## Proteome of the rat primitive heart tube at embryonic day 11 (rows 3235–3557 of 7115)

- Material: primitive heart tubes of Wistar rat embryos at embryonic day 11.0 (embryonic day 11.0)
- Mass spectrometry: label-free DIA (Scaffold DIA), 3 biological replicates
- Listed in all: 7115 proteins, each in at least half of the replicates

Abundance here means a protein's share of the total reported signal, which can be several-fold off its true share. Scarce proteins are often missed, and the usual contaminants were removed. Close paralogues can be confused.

| Gene name | Share (ppm) |
| --- | --- |
| Hspb3 | 16 |
| Ndufaf1 | 16 |
| Myh4 | 16 |
| Tbcel | 16 |
| Plxna1 | 16 |
| RGD1304884 | 16 |
| Creb1 | 16 |
| Scfd2 | 16 |
| Pcyt2 | 16 |
| Kif3a | 16 |
| Adh1 | 16 |
| Tbc1d22a | 16 |
| Rrs1 | 16 |
| Utp4 | 16 |
| RGD1560212 | 16 |
| Rbm7 | 16 |
| Itgb1bp2 | 16 |
| Armh3 | 16 |
| Efnb3 | 16 |
| Pex5 | 16 |
| Snf8 | 16 |
| Hebp1 | 16 |
| Golim4 | 16 |
| Rab13 | 16 |
| Gna11 | 16 |
| Rasal2 | 16 |
| Mob4 | 16 |
| Eral1 | 16 |
| Ap3s2 | 16 |
| Bag1 | 16 |
| Ampd3 | 16 |
| Serping1 | 16 |
| Dna2 | 16 |
| Chek1 | 16 |
| Slc1a5 | 16 |
| Acta1 | 16 |
| Acsl5 | 16 |
| Imp3 | 16 |
| Elp5 | 16 |
| Galm | 16 |
| Washc5 | 16 |
| Ndn | 16 |
| Mios | 16 |
| Mfsd10 | 16 |
| Mier1 | 16 |
| Tnc | 16 |
| Cox6a1 | 16 |
| Larp4b | 16 |
| Kif21a | 16 |
| Ppp6r1 | 16 |
| Armc6 | 16 |
| Gstm5 | 16 |
| Rnf7 | 16 |
| Nav2 | 16 |
| Dvl2 | 16 |
| Cux1 | 16 |
| Src | 16 |
| Orc6 | 16 |
| Qprt | 16 |
| Lars2 | 16 |
| Ppp1r10 | 16 |
| Nedd1 | 16 |
| RGD1561590 | 16 |
| Timm9 | 16 |
| Mrps11 | 16 |
| LOC103691893 | 16 |
| Stom | 16 |
| Gsk3a | 16 |
| Ttc27 | 16 |
| Mmrn2 | 16 |
| Rtn2 | 16 |
| Pltp | 16 |
| Baiap2l1 | 16 |
| Ints10 | 16 |
| Cltb | 16 |
| Tarbp1 | 16 |
| Ddx55 | 16 |
| Reep6 | 16 |
| Orc1 | 16 |
| Tcf25 | 16 |
| Relch | 16 |
| Esyt2 | 16 |
| Man1a2 | 16 |
| Ccdc186 | 16 |
| Cdkn2aip | 16 |
| Rexo4 | 16 |
| Rnf123 | 16 |
| Znhit6 | 15 |
| Zc3hav1l | 15 |
| Pecam1 | 15 |
| Yes1 | 15 |
| Fbxo30 | 15 |
| Cryz | 15 |
| Gnpat | 15 |
| Ctc1 | 15 |
| Stn1 | 15 |
| Rrp8 | 15 |
| Scaf8 | 15 |
| Mipep | 15 |
| Tom1 | 15 |
| Mrps27 | 15 |
| Trip6 | 15 |
| Araf | 15 |
| Nelfe | 15 |
| Gle1 | 15 |
| Irs1 | 15 |
| Lsr | 15 |
| Rab4b | 15 |
| Ergic3 | 15 |
| Sec22b | 15 |
| Zfp281 | 15 |
| Prps2 | 15 |
| Helz | 15 |
| Tnrc6b | 15 |
| Rnps1 | 15 |
| Srfbp1 | 15 |
| Abhd12 | 15 |
| Dcaf8 | 15 |
| Supv3l1 | 15 |
| Lrch3 | 15 |
| Fbxl18 | 15 |
| Itch | 15 |
| Derl1 | 15 |
| Prim1 | 15 |
| Ube4a | 15 |
| Upf3b | 15 |
| Cnot2 | 15 |
| Scyl1 | 15 |
| Wdr45 | 15 |
| Fmr1 | 15 |
| Pm20d1 | 15 |
| Brd7 | 15 |
| Dlgap4 | 15 |
| Irgq | 15 |
| Chaf1b | 15 |
| Camsap2 | 15 |
| Pom121 | 15 |
| Rpl10l | 15 |
| Snapin | 15 |
| Lyrm4 | 15 |
| Snx4 | 15 |
| Ppp2ca | 15 |
| Nadk2 | 15 |
| Fnbp4 | 15 |
| Itga2b | 15 |
| Mrpl50 | 15 |
| Plgrkt | 15 |
| Mettl3 | 15 |
| Tmed4 | 15 |
| Nras | 15 |
| Dctn5 | 15 |
| Exosc5 | 15 |
| Ptrh2 | 15 |
| Aldh4a1 | 15 |
| Actr1a | 15 |
| Mrps35 | 15 |
| Luc7l | 15 |
| Ubn2 | 15 |
| Cog1 | 15 |
| Iqsec1 | 15 |
| Commd7 | 15 |
| Fam160b1 | 15 |
| Zc3h13 | 15 |
| Ints5 | 15 |
| Aurkb | 15 |
| Khnyn | 15 |
| Npm1 | 15 |
| Cab39 | 15 |
| Prpf38b | 15 |
| Stard7 | 15 |
| Stau2 | 15 |
| Pclaf | 15 |
| Kif13a | 15 |
| Ccdc9 | 15 |
| Ccdc12 | 15 |
| Prpf39 | 15 |
| Gpd1l | 15 |
| Stk39 | 14 |
| Naa20 | 14 |
| Mga | 14 |
| Hacd2 | 14 |
| Os9 | 14 |
| Mrpl18 | 14 |
| Exosc1 | 14 |
| Pmm1 | 14 |
| Ndrg3 | 14 |
| Kpna4 | 14 |
| Rabep1 | 14 |
| Stxbp6 | 14 |
| Trappc5 | 14 |
| Ccs | 14 |
| Snca | 14 |
| Mrps18b | 14 |
| Cnpy4 | 14 |
| Selenoh | 14 |
| Bbx | 14 |
| Nubp2 | 14 |
| Cavin2 | 14 |
| Jak1 | 14 |
| Zfp609 | 14 |
| Cdk5rap3 | 14 |
| Plcb3 | 14 |
| Specc1l | 14 |
| Grhpr | 14 |
| Abhd16a | 14 |
| Gemin4 | 14 |
| Noc4l | 14 |
| Pdcl | 14 |
| Nbas | 14 |
| Ikbkg | 14 |
| Usp9y | 14 |
| Hectd3 | 14 |
| Tars2 | 14 |
| Arfgef2 | 14 |
| Larp4 | 14 |
| Stard10 | 14 |
| Ythdc2 | 14 |
| Acot13 | 14 |
| Eif2s3y | 14 |
| Kdsr | 14 |
| Ptpn12 | 14 |
| Popdc1 | 14 |
| Exoc3 | 14 |
| Ckap2 | 14 |
| Nsun5 | 14 |
| Eml1 | 14 |
| Pot1 | 14 |
| Rbm33 | 14 |
| Serpinf2 | 14 |
| Dnajb6 | 14 |
| Rasa3 | 14 |
| Thtpa | 14 |
| Adprhl1 | 14 |
| Stx4 | 14 |
| Ube2g1 | 14 |
| Ezh2 | 14 |
| Fads2 | 14 |
| Ccdc51 | 14 |
| Acbd6 | 14 |
| Chp1 | 14 |
| Shroom3 | 14 |
| Atg5 | 14 |
| Raf1 | 14 |
| Ndufaf2 | 14 |
| A0A096MJJ0 | 14 |
| Gmds | 14 |
| Gmppa | 14 |
| Atg16l1 | 14 |
| Eipr1 | 14 |
| Slc4a1ap | 14 |
| NEWGENE_1309551 | 14 |
| Nfs1 | 14 |
| Sars2 | 14 |
| Cyb5b | 14 |
| Noc3l | 14 |
| Mettl2b | 14 |
| Fnbp1 | 14 |
| Fbxw11 | 14 |
| Itga9 | 14 |
| Cfap36 | 14 |
| Pygl | 14 |
| Ccz1b | 14 |
| Apaf1 | 14 |
| Cog3 | 14 |
| Glmn | 14 |
| Fam91a1 | 14 |
| Vps16 | 14 |
| Zfp462 | 14 |
| Smarcd2 | 14 |
| Sacs | 14 |
| Snap29 | 14 |
| H1-0 | 14 |
| Ctdspl2 | 14 |
| Limd1 | 14 |
| Wdfy1 | 14 |
| Ascc1 | 14 |
| Crocc | 14 |
| Tamm41 | 14 |
| Dock9 | 14 |
| Htt | 14 |
| Armc9 | 13 |
| Lrpap1 | 13 |
| Tsen34 | 13 |
| Heatr5a | 13 |
| Hibch | 13 |
| Dynlrb1 | 13 |
| Palm | 13 |
| Poglut2 | 13 |
| Wipf2 | 13 |
| Heatr6 | 13 |
| Asf1a | 13 |
| Tmem70 | 13 |
| Atp7a | 13 |
| Chlsn | 13 |
| Washc1 | 13 |
| Dchs1 | 13 |
| Armcx4 | 13 |
| Armt1 | 13 |
| Fn3krp | 13 |
| Mta3 | 13 |
| RGD1561102 | 13 |
| Wasl | 13 |
| Cep97 | 13 |
| Acox1 | 13 |
| Praf2 | 13 |
| Oxa1l | 13 |
| Fcf1 | 13 |
| Commd2 | 13 |
| Oxr1 | 13 |
| Gale | 13 |
| Afm | 13 |
| Fbxw8 | 13 |
| Magi3 | 13 |
| Stab1 | 13 |
| Rasip1 | 13 |
| Hras | 13 |
| Stxbp4 | 13 |
| Ptprf | 13 |
| Gstk1 | 13 |
| Leo1 | 13 |
| Casp6 | 13 |
| Kifbp | 13 |
| LOC690000 | 13 |